== WBSCR22, 18S rRNA (guanine-N(7))-methyltransferase in Gallus gallus ==

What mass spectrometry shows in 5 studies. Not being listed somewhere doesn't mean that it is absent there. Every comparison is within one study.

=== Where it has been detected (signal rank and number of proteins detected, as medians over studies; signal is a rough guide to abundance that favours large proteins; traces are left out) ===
• DT40 cells | rank 2000 of 5100 (2 studies, 1700 to 2200)
• chondrogenic micromass culture | rank 2400 of 5900 (1 study)
• midbrain | rank 3100 of 5800 (1 study)

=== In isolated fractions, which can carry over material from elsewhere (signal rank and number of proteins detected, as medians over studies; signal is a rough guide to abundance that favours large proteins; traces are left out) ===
• DT40 cells, chromatin | rank 880 of 4200 (1 study)

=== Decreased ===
• day 15 vs day 1 of chondrogenic culture, in chondrogenic micromass cultures from chicken embryonic limb bud chondroprogenitor cells: 1.5× (n=3)

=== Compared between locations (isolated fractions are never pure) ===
• migrasomes (collagen) vs cell body, in Gallus gallus embryo cells: 3.7× lower (n=3)
• migrasomes (trypsin) vs cell body, in Gallus gallus embryo cells: 4.2× lower (n=2)